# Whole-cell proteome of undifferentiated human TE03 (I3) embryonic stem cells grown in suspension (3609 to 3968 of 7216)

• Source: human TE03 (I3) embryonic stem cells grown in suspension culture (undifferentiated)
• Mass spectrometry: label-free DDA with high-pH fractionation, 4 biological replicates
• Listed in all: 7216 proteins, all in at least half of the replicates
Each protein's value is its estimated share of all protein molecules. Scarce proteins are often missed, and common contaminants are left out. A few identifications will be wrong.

3609. NIPA1 [Q7RTP0] — 16 ppm
3610. SEPTIN5 [Q99719] — 16 ppm
3611. SMC5 [Q8IY18] — 16 ppm
3612. RDH14 [Q9HBH5] — 16 ppm
3613. CRNKL1 [Q9BZJ0] — 16 ppm
3614. MTR [Q99707] — 16 ppm
3615. SRC [P12931] — 16 ppm
3616. SLC37A4 [O43826] — 16 ppm
3617. EED [O75530] — 16 ppm
3618. STX18 [Q9P2W9] — 16 ppm
3619. EP300 [Q09472] — 16 ppm
3620. HMMR [O75330] — 16 ppm
3621. YIPF3 [Q9GZM5] — 16 ppm
3622. ARHGAP4 [P98171] — 16 ppm
3623. GAK [O14976] — 16 ppm
3624. SNRNP27 [Q8WVK2] — 16 ppm
3625. CDKAL1 [Q5VV42] — 16 ppm
3626. NEU1 [Q99519] — 16 ppm
3627. CMTM3 [Q96MX0] — 16 ppm
3628. UTP11 [Q9Y3A2] — 16 ppm
3629. PFDN4 [Q9NQP4] — 16 ppm
3630. UXS1 [Q8NBZ7] — 16 ppm
3631. ARHGEF7 [Q14155] — 16 ppm
3632. CNOT4 [O95628] — 16 ppm
3633. PIP4K2C [Q8TBX8] — 16 ppm
3634. GTF2E2 [P29084] — 16 ppm
3635. HMG20A [Q9NP66] — 16 ppm
3636. BRAP [Q7Z569] — 16 ppm
3637. THOC5 [Q13769] — 16 ppm
3638. TBC1D23 [Q9NUY8] — 16 ppm
3639. PELO [Q9BRX2] — 16 ppm
3640. ITGB6 [P18564] — 16 ppm
3641. MECR [Q9BV79] — 16 ppm
3642. PTPN2 [P17706] — 16 ppm
3643. ZMIZ1 [Q9ULJ6] — 16 ppm
3644. SPP1 [P10451] — 16 ppm
3645. ARHGEF1 [Q92888] — 16 ppm
3646. POGLUT1 [Q8NBL1] — 16 ppm
3647. TMEM65 [Q6PI78] — 16 ppm
3648. BBLN [Q9BUW7] — 16 ppm
3649. CLASP2 [O75122] — 16 ppm
3650. AKAP1 [Q92667] — 16 ppm
3651. CCDC51 [Q96ER9] — 16 ppm
3652. MSTO1 [Q9BUK6] — 16 ppm
3653. ANO6 [Q4KMQ2] — 16 ppm
3654. ZWILCH [Q9H900] — 16 ppm
3655. PTPN9 [P43378] — 16 ppm
3656. FKTN [O75072] — 16 ppm
3657. PIMREG [Q9BSJ6] — 16 ppm
3658. SNX17 [Q15036] — 16 ppm
3659. KIF21A [Q7Z4S6] — 16 ppm
3660. AGPAT5 [Q9NUQ2] — 16 ppm
3661. SUDS3 [Q9H7L9] — 16 ppm
3662. ABCC1 [P33527] — 16 ppm
3663. SNX4 [O95219] — 16 ppm
3664. OSBPL9 [Q96SU4] — 16 ppm
3665. MOV10 [Q9HCE1] — 16 ppm
3666. KIF20A [O95235] — 16 ppm
3667. PDIA5 [Q14554] — 16 ppm
3668. GPATCH4 [Q5T3I0] — 16 ppm
3669. TFAP4 [Q01664] — 16 ppm
3670. MMTAG2 [Q9BU76] — 16 ppm
3671. COPS7A [Q9UBW8] — 16 ppm
3672. DDA1 [Q9BW61] — 16 ppm
3673. HAUS6 [Q7Z4H7] — 16 ppm
3674. USP8 [P40818] — 16 ppm
3675. GUSB [P08236] — 16 ppm
3676. BSDC1 [Q9NW68] — 16 ppm
3677. ACTR10 [Q9NZ32] — 15 ppm
3678. TMEM209 [Q96SK2] — 15 ppm
3679. TIMMDC1 [Q9NPL8] — 15 ppm
3680. CIP2A [Q8TCG1] — 15 ppm
3681. BPNT2 [Q9NX62] — 15 ppm
3682. GRB7 [Q14451] — 15 ppm
3683. RPAP1 [Q9BWH6] — 15 ppm
3684. RAMAC [Q9BTL3] — 15 ppm
3685. WASHC5 [Q12768] — 15 ppm
3686. COG7 [P83436] — 15 ppm
3687. PRSS8 [Q16651] — 15 ppm
3688. ELP3 [Q9H9T3] — 15 ppm
3689. BRAT1 [Q6PJG6] — 15 ppm
3690. DDX28 [Q9NUL7] — 15 ppm
3691. CACNA2D1 [P54289] — 15 ppm
3692. SGTB [Q96EQ0] — 15 ppm
3693. RANBP9 [Q96S59] — 15 ppm
3694. GOLIM4 [O00461] — 15 ppm
3695. CXCL12 [P48061] — 15 ppm
3696. NPEPL1 [Q8NDH3] — 15 ppm
3697. TMEM135 [Q86UB9] — 15 ppm
3698. HERC4 [Q5GLZ8] — 15 ppm
3699. ACP2 [P11117] — 15 ppm
3700. RNF113A [O15541] — 15 ppm
3701. LRP1 [Q07954] — 15 ppm
3702. KIN [O60870] — 15 ppm
3703. YPEL5 [P62699] — 15 ppm
3704. PBX2 [P40425] — 15 ppm
3705. CMTR1 [Q8N1G2] — 15 ppm
3706. DNAJB12 [Q9NXW2] — 15 ppm
3707. TAF9 [Q16594] — 15 ppm
3708. TTF2 [Q9UNY4] — 15 ppm
3709. AKTIP [Q9H8T0] — 15 ppm
3710. SPOUT1 [Q5T280] — 15 ppm
3711. TRAPPC8 [Q9Y2L5] — 15 ppm
3712. NIPSNAP3A [Q9UFN0] — 15 ppm
3713. EXOC4 [Q96A65] — 15 ppm
3714. RAB19 [A4D1S5] — 15 ppm
3715. CDA [P32320] — 15 ppm
3716. PPP1R11 [O60927] — 15 ppm
3717. CAPN2 [P17655] — 15 ppm
3718. MAGI1 [Q96QZ7] — 15 ppm
3719. SLC25A20 [O43772] — 15 ppm
3720. HMGCR [P04035] — 15 ppm
3721. SERPING1 [P05155] — 15 ppm
3722. RB1 [P06400] — 15 ppm
3723. BPTF [Q12830] — 15 ppm
3724. BOLA1 [Q9Y3E2] — 15 ppm
3725. OGFR [Q9NZT2] — 15 ppm
3726. NIBAN2 [Q96TA1] — 15 ppm
3727. AHNAK [Q09666] — 15 ppm
3728. PPP2R5A [Q15172] — 15 ppm
3729. CTNNBIP1 [Q9NSA3] — 15 ppm
3730. TBC1D24 [Q9ULP9] — 15 ppm
3731. PACSIN3 [Q9UKS6] — 15 ppm
3732. NELFCD [Q8IXH7] — 15 ppm
3733. CCNA2 [P20248] — 15 ppm
3734. BEND3 [Q5T5X7] — 15 ppm
3735. CHD1 [O14646] — 15 ppm
3736. SLC4A2 [P04920] — 15 ppm
3737. WIZ [O95785] — 15 ppm
3738. PIK3R4 [Q99570] — 15 ppm
3739. VPS37A [Q8NEZ2] — 15 ppm
3740. RHPN2 [Q8IUC4] — 15 ppm
3741. TFE3 [P19532] — 15 ppm
3742. RAB3IP [Q96QF0] — 15 ppm
3743. TFDP1 [Q14186] — 15 ppm
3744. WAPL [Q7Z5K2] — 15 ppm
3745. SPINDOC [Q9BUA3] — 15 ppm
3746. VMA22 [Q96NT0] — 15 ppm
3747. ATG16L1 [Q676U5] — 15 ppm
3748. PATL1 [Q86TB9] — 15 ppm
3749. BCAT2 [O15382] — 15 ppm
3750. MFN2 [O95140] — 15 ppm
3751. PPHLN1 [F8W6A0] — 15 ppm
3752. POLR3E [Q9NVU0] — 15 ppm
3753. ZNF346 [Q9UL40] — 15 ppm
3754. AQR [O60306] — 15 ppm
3755. MAP2K7 [O14733] — 15 ppm
3756. RAP1A [P62834] — 15 ppm
3757. USP15 [Q9Y4E8] — 15 ppm
3758. UBXN6 [Q9BZV1] — 15 ppm
3759. TAF7 [Q15545] — 15 ppm
3760. PKN1 [Q16512] — 15 ppm
3761. MIA3 [Q5JRA6] — 14 ppm
3762. CBX2 [Q14781] — 14 ppm
3763. HAX1 [O00165] — 14 ppm
3764. CDK5 [Q00535] — 14 ppm
3765. MYO1B [O43795] — 14 ppm
3766. SLC7A6OS [Q96CW6] — 14 ppm
3767. PALD1 [Q9ULE6] — 14 ppm
3768. UQCC1 [Q9NVA1] — 14 ppm
3769. C17orf75 [Q9HAS0] — 14 ppm
3770. TERF2IP [Q9NYB0] — 14 ppm
3771. ERVK3-1 [B3KNS4] — 14 ppm
3772. NAA35 [Q5VZE5] — 14 ppm
3773. MYO1C [O00159] — 14 ppm
3774. WDR3 [Q9UNX4] — 14 ppm
3775. DHX37 [Q8IY37] — 14 ppm
3776. RAB6B [Q9NRW1] — 14 ppm
3777. ANK3 [Q12955] — 14 ppm
3778. RSRC2 [Q7L4I2] — 14 ppm
3779. PHF23 [Q9BUL5] — 14 ppm
3780. UCKL1 [Q9NWZ5] — 14 ppm
3781. C9orf78 [Q9NZ63] — 14 ppm
3782. CASTOR2 [A6NHX0] — 14 ppm
3783. YY2 [O15391] — 14 ppm
3784. OTUD4 [Q01804] — 14 ppm
3785. EMC8 [O43402] — 14 ppm
3786. TMED8 [Q6PL24] — 14 ppm
3787. CD55 [P08174] — 14 ppm
3788. RAD18 [Q9NS91] — 14 ppm
3789. PRDM14 [Q9GZV8] — 14 ppm
3790. KLC4 [Q9NSK0] — 14 ppm
3791. NUMB [P49757] — 14 ppm
3792. DHX29 [Q7Z478] — 14 ppm
3793. TTI1 [O43156] — 14 ppm
3794. CORO2A [Q92828] — 14 ppm
3795. FAM114A2 [Q9NRY5] — 14 ppm
3796. PHF8 [Q9UPP1] — 14 ppm
3797. GPM6B [Q13491] — 14 ppm
3798. DSCC1 [Q9BVC3] — 14 ppm
3799. KCTD5 [Q9NXV2] — 14 ppm
3800. DNAJC17 [Q9NVM6] — 14 ppm
3801. GOLGA2 [Q08379] — 14 ppm
3802. SCAF11 [Q99590] — 14 ppm
3803. HLA-DQB1 [P01920] — 14 ppm
3804. TLE3 [Q04726] — 14 ppm
3805. ECT2 [Q9H8V3] — 14 ppm
3806. FUT8 [Q9BYC5] — 14 ppm
3807. FAIM [Q9NVQ4] — 14 ppm
3808. SORT1 [Q99523] — 14 ppm
3809. RRM2B [Q7LG56] — 14 ppm
3810. AKAP8 [O43823] — 14 ppm
3811. WFS1 [O76024] — 14 ppm
3812. EXOC6B [Q9Y2D4] — 14 ppm
3813. PNPLA2 [Q96AD5] — 14 ppm
3814. PDCL [Q13371] — 14 ppm
3815. GRN [P28799] — 14 ppm
3816. ANKRD46 [Q86W74] — 14 ppm
3817. STXBP3 [O00186] — 14 ppm
3818. ZMYM4 [Q5VZL5] — 14 ppm
3819. FANCI [Q9NVI1] — 14 ppm
3820. FIBP [O43427] — 14 ppm
3821. SMIM14 [Q96QK8] — 14 ppm
3822. ZC3H7A [Q8IWR0] — 14 ppm
3823. DHX38 [Q92620] — 14 ppm
3824. FBXL12 [Q9NXK8] — 14 ppm
3825. RBIS [Q8N0T1] — 14 ppm
3826. VPS11 [Q9H270] — 14 ppm
3827. TBC1D22B [Q9NU19] — 14 ppm
3828. COMT [P21964] — 14 ppm
3829. PTTG1 [O95997] — 14 ppm
3830. CIT [O14578] — 14 ppm
3831. LPCAT4 [Q643R3] — 14 ppm
3832. PDZD11 [Q5EBL8] — 14 ppm
3833. MNAT1 [P51948] — 14 ppm
3834. ZNF330 [Q9Y3S2] — 14 ppm
3835. PIAS1 [O75925] — 14 ppm
3836. BLOC1S3 [Q6QNY0] — 14 ppm
3837. CD320 [Q9NPF0] — 14 ppm
3838. TSEN54 [Q7Z6J9] — 14 ppm
3839. MAPKAPK5 [Q8IW41] — 14 ppm
3840. BIN1 [O00499] — 14 ppm
3841. IMPACT [Q9P2X3] — 14 ppm
3842. HOMER1 [Q86YM7] — 13 ppm
3843. ROCK2 [O75116] — 13 ppm
3844. FECH [P22830] — 13 ppm
3845. ITGAV [P06756] — 13 ppm
3846. CEP128 [Q6ZU80] — 13 ppm
3847. KNTC1 [P50748] — 13 ppm
3848. HMOX1 [P09601] — 13 ppm
3849. TRAPPC2B/TRAPPC2 [P0DI82] — 13 ppm
3850. RBMXL1 [Q96E39] — 13 ppm
3851. MLH1 [P40692] — 13 ppm
3852. SCRIB [Q14160] — 13 ppm
3853. CETN3 [O15182] — 13 ppm
3854. HUS1 [O60921] — 13 ppm
3855. MARK3 [P27448] — 13 ppm
3856. VMA12 [Q8N511] — 13 ppm
3857. RPP14 [O95059] — 13 ppm
3858. AGRN [O00468] — 13 ppm
3859. AKAP17A [Q02040] — 13 ppm
3860. RARS2 [Q5T160] — 13 ppm
3861. ID4 [P47928] — 13 ppm
3862. INO80E [Q8NBZ0] — 13 ppm
3863. POLR3A [O14802] — 13 ppm
3864. TMEM259 [Q4ZIN3] — 13 ppm
3865. TMEM214 [Q6NUQ4] — 13 ppm
3866. NSUN5 [Q96P11] — 13 ppm
3867. COA5 [Q86WW8] — 13 ppm
3868. OSTM1 [Q86WC4] — 13 ppm
3869. PLOD2 [O00469] — 13 ppm
3870. LRRC20 [Q8TCA0] — 13 ppm
3871. GHDC [Q8N2G8] — 13 ppm
3872. CLP1 [Q92989] — 13 ppm
3873. ZC3HC1 [Q86WB0] — 13 ppm
3874. KCNK1 [O00180] — 13 ppm
3875. SRSF4 [Q08170] — 13 ppm
3876. NANOG/NANOGP8/NANOGP1 [Q9H9S0] — 13 ppm
3877. PIK3C2A [O00443] — 13 ppm
3878. NCS1 [P62166] — 13 ppm
3879. TFAP2C [Q92754] — 13 ppm
3880. PC [P11498] — 13 ppm
3881. AMDHD2 [Q9Y303] — 13 ppm
3882. MICU2 [Q8IYU8] — 13 ppm
3883. FLVCR1 [Q9Y5Y0] — 13 ppm
3884. L3MBTL2 [Q969R5] — 13 ppm
3885. CAND2 [O75155] — 13 ppm
3886. RNF220 [Q5VTB9] — 13 ppm
3887. POMK [Q9H5K3] — 13 ppm
3888. RELCH [Q9P260] — 13 ppm
3889. SLC1A3 [P43003] — 13 ppm
3890. AKT1 [P31749] — 13 ppm
3891. RPIA [P49247] — 13 ppm
3892. ATPAF2 [Q8N5M1] — 13 ppm
3893. LAMTOR3 [Q9UHA4] — 13 ppm
3894. COG4 [Q9H9E3] — 13 ppm
3895. AMMECR1 [Q9Y4X0] — 13 ppm
3896. CCNH [P51946] — 13 ppm
3897. AIRIM [Q9NX04] — 13 ppm
3898. HINT3 [Q9NQE9] — 13 ppm
3899. ARMCX2 [Q7L311] — 13 ppm
3900. MED30 [Q96HR3] — 13 ppm
3901. GOLGA4 [Q13439] — 13 ppm
3902. USF1 [P22415] — 13 ppm
3903. FANCD2 [Q9BXW9] — 13 ppm
3904. METTL13 [Q8N6R0] — 13 ppm
3905. ACAP2 [Q15057] — 13 ppm
3906. MTFR1L [Q9H019] — 13 ppm
3907. MEPCE [Q7L2J0] — 13 ppm
3908. NOCT [Q9UK39] — 13 ppm
3909. MOSPD2 [Q8NHP6] — 13 ppm
3910. HSPA13 [P48723] — 13 ppm
3911. MED4 [Q9NPJ6] — 13 ppm
3912. AFG2A [Q8NB90] — 13 ppm
3913. GPAA1 [O43292] — 13 ppm
3914. PON2 [Q15165] — 13 ppm
3915. ODR4 [Q5SWX8] — 13 ppm
3916. INPPL1 [O15357] — 13 ppm
3917. BCR [P11274] — 13 ppm
3918. ANAPC5 [Q9UJX4] — 13 ppm
3919. EHMT2 [Q96KQ7] — 13 ppm
3920. POLR3K [Q9Y2Y1] — 13 ppm
3921. OS9 [Q13438] — 13 ppm
3922. TTC27 [Q6P3X3] — 13 ppm
3923. SLC6A6 [P31641] — 13 ppm
3924. MRM3 [Q9HC36] — 13 ppm
3925. CARS2 [Q9HA77] — 13 ppm
3926. POLR3F [Q9H1D9] — 13 ppm
3927. CARNMT1 [Q8N4J0] — 13 ppm
3928. RFX1 [P22670] — 13 ppm
3929. KHDRBS3 [O75525] — 13 ppm
3930. GBF1 [Q92538] — 13 ppm
3931. COMMD6 [Q7Z4G1] — 13 ppm
3932. PISD [Q9UG56] — 13 ppm
3933. CRYL1 [Q9Y2S2] — 13 ppm
3934. PAXBP1 [Q9Y5B6] — 13 ppm
3935. NKRF [O15226] — 13 ppm
3936. MAZ [P56270] — 13 ppm
3937. GPR89B/GPR89A [P0CG08] — 13 ppm
3938. OSBPL11 [Q9BXB4] — 13 ppm
3939. CRELD1 [Q96HD1] — 13 ppm
3940. GOLGB1 [Q14789] — 13 ppm
3941. UXT [Q9UBK9] — 13 ppm
3942. BCAP29 [Q9UHQ4] — 13 ppm
3943. COQ8A [Q8NI60] — 13 ppm
3944. DIS3L2 [Q8IYB7] — 13 ppm
3945. NEMF [O60524] — 12 ppm
3946. ANKRD40 [Q6AI12] — 12 ppm
3947. MEF2D [Q14814] — 12 ppm
3948. RABGAP1 [Q9Y3P9] — 12 ppm
3949. ZCCHC3 [Q9NUD5] — 12 ppm
3950. RMI2 [Q96E14] — 12 ppm
3951. MYD88 [Q99836] — 12 ppm
3952. POLR3C [Q9BUI4] — 12 ppm
3953. BOD1L1 [Q8NFC6] — 12 ppm
3954. SCO2 [O43819] — 12 ppm
3955. DUS1L [Q6P1R4] — 12 ppm
3956. RRAGA/RRAGB [Q7L523] — 12 ppm
3957. MOB2 [Q70IA6] — 12 ppm
3958. TENT4B [Q8NDF8] — 12 ppm
3959. RPRD2 [Q5VT52] — 12 ppm
3960. KNSTRN [Q9Y448] — 12 ppm
3961. APOOL [Q6UXV4] — 12 ppm
3962. EHMT1 [Q9H9B1] — 12 ppm
3963. RRP8 [O43159] — 12 ppm
3964. NRBF2 [Q96F24] — 12 ppm
3965. ARAP1 [Q96P48] — 12 ppm
3966. NECAP2 [Q9NVZ3] — 12 ppm
3967. ALG11 [Q2TAA5] — 12 ppm
3968. PURA [Q00577] — 12 ppm